**C4B63_63g145 Putative retrotransposon hot spot (RHS) protein in Trypanosoma cruzi**

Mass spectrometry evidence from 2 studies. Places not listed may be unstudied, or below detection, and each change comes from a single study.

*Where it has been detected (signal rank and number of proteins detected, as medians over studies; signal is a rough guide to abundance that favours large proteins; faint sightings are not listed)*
- cultured cells (Trypanosoma cruzi with Rattus norvegicus): no. 88 of 3100 (1 study)
- cultured cells: no. 160 of 3200 (1 study)

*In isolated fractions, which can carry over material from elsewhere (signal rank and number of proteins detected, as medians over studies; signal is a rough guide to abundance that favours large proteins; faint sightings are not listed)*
- cultured cells, soluble fraction: no. 63 of 2000 (1 study)

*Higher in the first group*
- amastigotes vs epimastigotes — Trypanosoma cruzi Sylvio X10 amastigotes purified from infected H9-C2 cardiomyocyte cultures vs Trypanosoma cruzi Sylvio X10 epimastigotes from axenic culture — 1.5-fold (n=4)

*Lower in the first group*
- metacyclic trypomastigotes vs epimastigotes — Trypanosoma cruzi Sylvio X10 metacyclic trypomastigotes purified from culture vs Trypanosoma cruzi Sylvio X10 epimastigotes from axenic culture — 1.4-fold (n=4)